## Whole-cell proteome of non-induced, untreated Trypanosoma brucei 29-13 TrypOx RNAi procyclic cells (rows 1–234 of 2581)

Procyclic (insect-stage) Trypanosoma brucei of the 29-13 background, carrying a tetracycline-inducible RNAi construct against TrypOx, were grown in SDM-79 medium at 27°C without induction and given PBS for 3 hours before whole-cell lysis. TrypOx is a kinetoplastid homologue of the bacterial redox-activated holdase chaperone Hsp33. Without tetracycline the hairpin is not expressed, so these cells serve as the baseline for knockdown and peroxide experiments.

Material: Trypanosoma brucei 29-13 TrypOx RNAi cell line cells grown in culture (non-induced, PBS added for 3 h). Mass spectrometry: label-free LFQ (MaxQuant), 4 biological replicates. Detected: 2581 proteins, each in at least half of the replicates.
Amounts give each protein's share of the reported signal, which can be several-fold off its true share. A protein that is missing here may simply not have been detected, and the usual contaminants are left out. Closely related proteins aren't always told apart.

Gene,Accession,Description,Amount (%)
TB927.1.2340,Q4GYY5,Tubulin alpha chain,3.7
TB927.1.2330,Q4GYY6,Tubulin beta chain,3.5
Tb11.01.3110,Q383E5,Heat shock protein 70,2.7
Tb06.26G9.1030,Q586Z6,Glyceraldehyde-3-phosphate dehydrogenase,2.5
Tb10.70.5670/TEF1,P86939,Elongation factor 1-alpha 2,2.1
Tb09.211.3550,Q38DF2,glycerol kinase,1.8
Tb10.70.0280,Q38AV5,"Chaperonin HSP60, mitochondrial",1.6
Tb10.26.1080,Q389P1,Heat shock protein 83,1.5
Tb10.70.2650,Q38BE4,Elongation factor 2,1.4
Tb10.70.4740,Q38BV6,phosphopyruvate hydratase,1.3
Tb10.70.5800,Q38C41,Phosphotransferase,1.2
28H13.455,Q586V2,phosphoenolpyruvate carboxykinase (ATP),1.2
Tb08.28L1.740,Q57YW0,Glycerol-3-phosphate dehydrogenase [NAD(+)],1
Tb11.02.4150,Q385E1,"Pyruvate, phosphate dikinase",0.97
Tb10.70.1370,Q38B42,Fructose-bisphosphate aldolase,0.92
Tb10.61.0980,Q387X2,malate dehydrogenase,0.92
Tb09.160.4590,Q38EU9,Arginine kinase,0.89
Tb06.4F7.750,Q585X3,"Heat shock 70 kDa protein, mitochondrial, putative",0.86
Tb11.01.1350,Q383X0,Adenosylhomocysteinase,0.78
Q57Z31,Q57Z31,,0.78
Tb11.02.2310,Q385U7,"9,11-endoperoxide prostaglandin H2 reductase",0.77
Q389T1,Q389T1,,0.77
Tb09.160.4250,Q38EX8,thioredoxin-dependent peroxiredoxin,0.75
Tb10.406.0650,Q389U9,"Microtubule-associated protein, putative",0.71
Tb03.26J7.860,Q580J2,fumarate hydratase,0.7
Tb09.160.4310,Q38EX6,NAD-specific glutamate dehydrogenase,0.68
Tb11.02.3210,Q385L6,Triosephosphate isomerase,0.68
Q57YA3,Q57YA3,,0.64
Tb06.5F5.290,Q583Q5,"L-threonine 3-dehydrogenase, mitochondrial",0.58
Tb03.1J15.500,Q57XX1,ATP synthase subunit beta,0.57
Tb10.61.1810,Q388C4,ADP/ATP translocase,0.53
Tb10.6k15.1500,Q38A80,Flagellum targeting protein kharon1,0.53
25N14.5,Q586M2,Voltage-dependent anion-selective channel,0.52
Tb09.211.4511,Q38D58,Kinetoplastid membrane protein KMP-11,0.51
Tb08.5H5.880,Q57UH2,69 kDa paraflagellar rod protein,0.51
Tb03.26J7.510,Q580L2,73 kDa paraflagellar rod protein,0.51
Tb10.70.5110,Q38BY9,Malate dehydrogenase,0.5
Tb09.211.2740,Q38DN0,Gim5B protein,0.48
Tb07.13M20.460,Q57YA8,Nitroreductase domain-containing protein,0.48
Tb11.01.7800,Q381H3,Nucleoside diphosphate kinase,0.48
Tb06.30P15.610,Q586G3,S-adenosylmethionine synthase,0.47
Tb07.30D13.350,Q57TX9,"ATP synthase alpha chain, mitochondrial",0.45
Tb10.6k15.3250,Q38AM2,"Succinate--CoA ligase [ADP-forming] subunit beta, mitochondrial",0.45
Tb09.211.2150,Q38DU2,Polyadenylate-binding protein,0.42
PGKB,Q4GZG3,Phosphoglycerate kinase,0.41
Tb08.11J15.760,Q57YK7,"2-amino-3-ketobutyrate coenzyme A ligase, mitochondrial",0.39
Tb04.2H8.1370,D6XFL0,P25-alpha,0.38
Tb11.03.0250,Q387G2,Peptidyl-prolyl cis-trans isomerase,0.35
Tb09.160.3270,Q38F76,Probable eukaryotic initiation factor 4A,0.34
Tb11.02.1085,Q386F2,40S ribosomal protein S4,0.32
Tb04.2L9.440,Q581V1,Amidinotransferase,0.32
Tb03.28C22.710,Q57WB4,Tryparedoxin,0.32
Tb05.28F8.460,Q57W38,fumarate reductase (NADH),0.31
TB927.1.120,Q8IFI8,"Retrotransposon hot spot (RHS) protein, putative retrotransposon hot spot protein 4 (RHS4), putative",0.3
Tb11.02.4440,Q385B0,"Aminopeptidase, putative",0.3
Tb11.01.3550,Q383B2,Dihydrolipoamide acetyltransferase component of pyruvate dehydrogenase complex,0.3
Tb11.02.2030,Q385X2,DNA/RNA-binding protein Alba-like domain-containing protein,0.3
Tb03.3K10.320,D6XDN4,ATP-dependent 6-phosphofructokinase,0.29
Tb11.01.8470,Q381B3,Dihydrolipoyl dehydrogenase,0.29
Tb03.48O8.710,Q582T6,"Succinate--CoA ligase [ADP-forming] subunit alpha, mitochondrial",0.29
Tb11.42.0003,Q386W9,CCT-beta,0.28
Tb10.61.2880,Q388J9,Aconitate hydratase,0.28
Tb11.01.1740,Q383T1,oxoglutarate dehydrogenase (succinyl-transferring),0.28
Tb04.2L9.1340,Q581Q1,"Ribosomal protein L3, mitochondrial, putative",0.28
Tb11.02.0290,Q386P1,Succinyl-CoA:3-ketoacid-coenzyme A transferase,0.27
Tb10.70.3360,Q38BK6,Small ribosomal subunit protein eS1,0.27
Tb03.28C22.510,Q57WC6,"Carnitine O-acetyltransferase, mitochondrial",0.27
Tb11.01.8770,Q380Y7,Uncharacterized protein,0.26
Tb03.48K5.830,Q582N2,60S ribosomal protein L4,0.25
Tb11.01.5590,Q382D5,RNA-binding protein,0.25
Tb03.3K10.390,Q57V54,60S ribosomal protein L13,0.25
Tb08.29O4.590,Q57VM1,60S ribosomal protein L7a,0.25
Tb07.43M14.120,Q57V37,"60S ribosomal protein L7, putative",0.25
Tb10.389.0690,Q388W2,"Mitochondrial carrier protein, putative",0.25
Tb04.1D20.740,Q57XZ9,"Cytoskeleton-associated protein CAP5.5, putative",0.25
Tb09.160.4480,Q38EV9,Mitochondrial import inner membrane translocase subunit TIM50,0.24
Tb09.160.1160,Q38FS0,Flagellar attachment zone protein 1 conserved domain-containing protein,0.24
Tb11.02.5450,Q384Q5,"Glucose-regulated protein 78, putative",0.24
Tb08.28L1.90,Q57YZ8,T-complex protein 1 subunit gamma,0.24
Tb11.02.4170,Q385D9,"40S ribosomal protein S5, putative",0.24
Tb09.211.3330,Q38DH3,plant cystathionine gamma-synthase,0.23
Tb04.29M18.710,Q583I9,DNA/RNA-binding protein Alba-like domain-containing protein,0.23
Tb10.70.7050,Q38CD4,T-complex protein 1 subunit delta,0.23
Tb05.28F8.230,Q57W51,"Mitochondrial processing peptidase, beta subunit, putative",0.23
Tb11.47.0004,Q387A7,"2-oxoglutarate dehydrogenase subunit, putative",0.23
Tb11.02.3120,Q385M4,Malic enzyme,0.23
Tb10.26.0370,Q389I7,40S ribosomal protein S3,0.23
3B10.125,D7SGA2,"Retrotransposon hot spot (RHS) protein, putative",0.22
Tb11.03.0090,Q387E8,Ribokinase,0.22
Tb10.26.0680,Q389K9,Paraflagellar rod component,0.21
Tb11.02.0750,Q386I7,"T-complex protein 1, zeta subunit, putative",0.21
Tb10.70.7695,Q38CI4,"40S ribosomal proteins S11, putative",0.21
Tb10.389.1480,Q389B7,"Cytosolic nonspecific dipeptidase, putative",0.21
Tb09.244.2730,Q38CY8,"60S ribosomal protein L5, putative",0.21
TB927.1.2100,Q4GZ11,"Calpain-like cysteine peptidase, putative cysteine peptidase, Clan CA, family C2, putative",0.21
Tb08.29O4.180,Q57VP3,Small ribosomal subunit protein uS4,0.21
Tb07.28B13.500,Q57WH0,C2 domain-containing protein,0.2
Tb06.30P15.510,Q4FKG9,40S ribosomal protein S14,0.2
Tb04.26G5.430,Q585J1,"Translation elongation factor 1-beta, putative",0.2
Tb10.389.1180,Q388Z3,Plasma membrane ATPase,0.2
Tb09.211.0620,Q38E94,Actin A,0.19
Tb11.01.8510,Q381B0,T-complex protein 1 subunit alpha,0.19
Tb05.28F8.150,Q57W54,threonine--tRNA ligase,0.19
Tb11.02.0210,Q386P9,DUF4201 domain-containing protein,0.19
Tb03.27C5.420,Q57ZL6,Inosine-adenosine-guanosine-nucleoside hydrolase,0.19
Tb05.28F8.80,Q57W56,"60S ribosomal protein L2, putative",0.18
Tb10.26.0560,Q389K1,"60S ribosomal protein L6, putative",0.18
Tb09.211.0110,Q38EC5,"60S ribosomal protein L10, putative",0.18
Tb09.244.2630,Q38CX3,40S ribosomal protein S6,0.18
Tb11.01.4660,Q382M7,"Elongation factor 1 gamma, putative",0.18
Tb11.02.1070,Q386F5,Aminopeptidase,0.18
Tb11.02.1120,Q386E7,Adenylosuccinate synthetase,0.18
Tb07.27E10.400,Q57ZH2,60S ribosomal protein L23a,0.18
Tb08.11J15.640,Q57YL2,Hydroxymethylglutaryl-CoA synthase,0.17
Tb10.389.0880,Q388X2,"Heat shock protein, putative",0.17
Tb04.29M18.160,Q583K7,"Ribosomal protein S19, putative",0.17
Tb10.70.5820,Q38C42,Phosphotransferase,0.17
Tb04.1H19.150,Q584G9,"60S ribosomal protein L35A, putative",0.17
Tb11.01.3170,Q383E1,Activated protein kinase C receptor homolog,0.17
Tb09.211.2650,Q38DN9,60S ribosomal protein L27a,0.17
Tb11.01.3370,Q383C6,"Glycosomal membrane protein, putative",0.17
Tb10.6k15.2520,Q38AG2,Prolyl endopeptidase,0.17
Tb09.211.2570,Q38DP9,T-complex protein 1 subunit eta,0.17
Tb07.5F10.550,Q57UN7,"Calpain-like cysteine peptidase, putative",0.16
Tb10.70.0820,Q38B00,"Universal minicircle sequence binding protein (UMSBP), putative",0.16
Tb10.70.3510,Q382C4,60S ribosomal protein L18a,0.16
Tb04.26G5.360,Q585J5,"60S ribosomal protein L13a, putative",0.16
Tb10.70.0830,Q38B01,Clathrin heavy chain,0.16
Tb11.46.0001,Q386V3,60S acidic ribosomal protein P0,0.16
Tb09.v1.0380,Q38EH6,"Spermidine synthase, putative",0.16
Tb08.26N11.460,D6XKT6,thioredoxin-dependent peroxiredoxin,0.16
Q4GYX7,Q4GYX7,,0.15
Tb09.211.2630,Q38DP2,"60S ribosomal protein L23, putative",0.15
Tb04.5E12.350,Q580D8,"Ribosomal protein L21E (60S), putative",0.15
Tb11.01.2560,Q383K0,Small ribosomal subunit protein uS2,0.15
Tb03.27F10.90,Q57WZ3,GTP-binding nuclear protein,0.15
TB927.1.2260,Q4GYZ5,"Calpain-like protein, putative",0.15
Tb10.61.1960,Q388D3,Small ribosomal subunit protein uS5,0.15
Tb10.6k15.2050,Q38AC1,40S ribosomal protein S12,0.15
Tb11.01.5100,Q382I7,"Paraflagellar rod component, putative",0.15
trCOIV,Q4GYG7,Cytochrome C oxidase subunit IV (PMID:12467979),0.14
Tb07.22O10.840,Q57XL0,Uncharacterized protein,0.14
Tb10.70.6325,Q38C82,"Ribosomal proteins L36, putative",0.14
Tb10.70.1730,Q38B69,"40S ribosomal protein S18, putative",0.14
1F7.360,Q586B8,"ATP-dependent Clp protease subunit, heat shock protein 100 (HSP100), putative",0.14
3B10.5,Q584N8,"Retrotransposon hot spot (RHS) protein, putative",0.14
Tb07.26A24.1130,Q57X55,"Threonine synthase, putative",0.14
Tb07.29K4.50,Q57VV0,"40S ribosomal protein S16, putative",0.14
Tb11.02.0250,Q386P5,"Heat shock protein, mitochondrial, putative",0.13
Tb10.6k15.3080,Q38AK7,Dihydrolipoamide acetyltransferase component of pyruvate dehydrogenase complex,0.13
RPL18-A,P50885,Large ribosomal subunit protein eL18,0.13
Tb10.70.7010,Q38CD0,"60S ribosomal protein L9, putative",0.13
Tb09.211.1620,Q38DZ4,SET domain-containing protein,0.13
PGAM,Q38AH1,"2,3-bisphosphoglycerate-independent phosphoglycerate mutase",0.13
Tb11.02.3130,Q385M3,Malic enzyme,0.13
Tb10.6k15.3340,Q38AM9,40S ribosomal protein S24,0.13
Tb10.61.2130,Q388E8,Probable eukaryotic initiation factor 4A,0.13
Tb09.211.1750,Q38DX9,"Mitochondrial carrier protein, putative",0.13
Tb08.11J15.550,Q57YL8,Transketolase,0.13
1F7.325,Q586C2,"40S ribosomal protein S13, putative",0.13
Tb08.11J15.560,Q57YL6,40S ribosomal protein S8,0.13
Tb03.30P12.440,Q57ZD2,Pyruvate dehydrogenase E1 component subunit beta,0.13
Tb10.61.2090,Q385T6,"60S ribosomal protein L17, putative",0.12
Tb10.6k15.2510,Q38AG1,Uncharacterized protein,0.12
Tb11.02.4050,Q385E9,"60S ribosomal protein L28, putative",0.12
Tb11.01.0700,Q384D1,"Ribose 5-phosphate isomerase, putative",0.12
Tb07.26A24.920,Q57X64,"Adenosine 5'-monophosphoramidase, putative",0.12
Tb11.01.3675,Q382Z8,"40S ribosomal protein S17, putative",0.12
Tb08.26A17.500,Q57XD5,propanoyl-CoA C-acyltransferase,0.12
Tb11.02.1480,Q386B6,"Mitochondrial processing peptidase alpha subunit, putative",0.12
Tb10.70.3290,Q38BK1,Probable eukaryotic initiation factor 4A,0.12
Tb10.389.0890,Q388X3,pyruvate dehydrogenase (acetyl-transferring),0.12
Tb10.61.0540,Q387T8,Uncharacterized protein,0.11
Tb07.8P12.290,Q57U33,Proline dehydrogenase,0.11
Tb11.01.1475,Q383V7,"40S ribosomal protein S27, putative",0.11
Tb10.6k15.2330,Q38AE5,CCT-theta,0.11
Tb10.70.0800,Q38AZ9,"Universal minicircle sequence binding protein (UMSBP), putative",0.11
eIF5A,Q387H6,Eukaryotic translation initiation factor 5A,0.11
Tb08.30K1.660,Q57TT8,"Translationally controlled tumor protein (TCTP), putative",0.11
Tb05.6E7.720,Q57U86,Carbamoyl phosphate synthase arginine-specific large chain,0.11
Tb07.27M11.610,Q57WR6,"10 kDa heat shock protein, putative",0.11
Tb07.29K4.620,Q57VR7,"Heat shock 70 kDa protein, putative",0.11
Tb09.211.3610,Q38DE8,Ubiquitin-like 1-activating enzyme E1A,0.1
Tb08.6H23.250,Q57U47,H(+)-exporting diphosphatase,0.1
Tb10.70.6470,Q38C91,methionine--tRNA ligase,0.1
Tb10.389.0070,Q388R1,"Elongation factor TU, putative",0.1
Tb08.25L8.80,Q57XH7,Phosphoacetylglucosamine mutase,0.1
Tb10.389.0910,Q388X5,"60S ribosomal protein L34, putative",0.1
Tb10.70.3660,Q38BM8,Proteasome activator protein PA26,0.1
Tb11.01.7535,Q381J6,"60S ribosomal protein L27, putative",0.098
Tb03.28C22.1060,Q57W94,"Lipophosphoglycan biosynthetic protein, putative",0.097
Tb07.27E10.210,Q57ZI7,"60S ribosomal protein L19, putative",0.097
Tb11.02.0760,Q386I6,"Dynein heavy chain, putative",0.095
Tb11.02.1210,Q386D9,leucine--tRNA ligase,0.094
Tb09.160.0465,Q38FZ4,Uncharacterized protein,0.094
Tb10.61.0150,Q387Q3,Inosine-5'-monophosphate dehydrogenase,0.093
Tb11.02.4360,Q385B8,"40S ribosomal protein S21, putative",0.092
Tb10.61.2680,Q388I8,Pyruvate kinase,0.092
Tb08.30K1.530,Q57TU7,Paraflagellar rod component,0.091
Q388V7,Q388V7,,0.091
Tb10.70.1670,Q38B66,"40S ribosomal protein S10, putative",0.091
Tb10.100.0070,Q38CM0,"ATP synthase F1 subunit gamma protein, putative",0.09
Tb11.1380,Q4FKA8,Uncharacterized protein,0.09
Tb11.57.0008,Q387E1,"Calpain-like protein, putative",0.089
Tb03.25B21.124,Q57XJ6,Uncharacterized protein,0.089
25N24.150,Q585G9,"Retrotransposon hot spot (RHS) protein, putative",0.089
Tb03.27F10.490,Q57WX6,"Dynein heavy chain, putative",0.088
Tb11.01.4860,Q382K8,Guide RNA binding protein,0.087
Tb08.11J15.820,Q57YK4,"60S ribosomal protein L12, putative",0.086
Tb11.03.0580,Q387K0,"RNA-binding protein, putative",0.085
Tb09.160.4200,Q38EY6,"60S acidic ribosomal protein, putative",0.085
Tb10.70.1100,Q38B20,"Translation elongation factor 1-beta, putative",0.085
Tb10.70.3170,Q38BI9,60S ribosomal protein L30,0.085
Tb05.1P6.110,Q57ZS7,Inosine-5'-monophosphate dehydrogenase,0.085
Tb10.6k15.1450,Q38A76,Uncharacterized protein,0.085
Tb11.01.5860,Q382B2,T-complex protein 1 subunit epsilon,0.084
Tb06.4F7.140,Q586B2,Paraflagellar rod component,0.084
Tb10.70.3710,Q38BN3,Aspartate aminotransferase,0.084
Tb08.29H22.830,Q57VZ2,"Nucleoside phosphorylase, putative",0.084
Tb11.01.2800,Q383H7,Trichohyalin-plectin-homology domain-containing protein,0.083
Tb10.61.1870,Q387N9,"Aminopeptidase, putative",0.083
Tb09.160.3590,Q38F46,Phosphodiesterase,0.083
Tb03.48K5.360,Q582Q9,"Dynamin, putative",0.083
Tb10.389.1810,Q389E5,"Kynurenine aminotransferase, putative",0.083
Tb09.160.1820,Q38FK9,"Cytochrome c oxidase subunit V, putative",0.082
Tb10.100.0155,Q38CL1,"60S ribosomal protein L32, putative",0.081
Tb10.6k15.3850,Q38AR9,Glyceraldehyde-3-phosphate dehydrogenase,0.081
Tb11.01.1290,Q383X6,"14-3-3-like protein, putative",0.08
Tb08.26N11.500,Q581X9,Uncharacterized protein,0.08
Tb09.160.5580,Q38EI9,Large ribosomal subunit protein uL5,0.079
Tb11.01.0355,Q384J9,40S ribosomal protein S26,0.077
Tb09.160.0700,Q38FW8,"60S ribosomal protein L35, putative",0.076
Tb03.48O8.220,Q582X2,"ATP-dependent DEAD/H RNA helicase, putative",0.075
Tb06.30P15.400,Q586H6,Ribosomal protein L15,0.074

Tubulins, HSP70 and HSP83, and glycolytic and glycosomal enzymes such as glyceraldehyde-3-phosphate dehydrogenase, glycerol kinase, phosphoenolpyruvate carboxykinase and pyruvate, phosphate dikinase rank near the top. Arginine kinase and the 69 and 73 kDa paraflagellar rod proteins reflect the parasite's flagellum and energy buffering. Mitochondrial HSP60, HSP70, ATP synthase subunits and threonine dehydrogenase fit the active mitochondrion of the procyclic stage.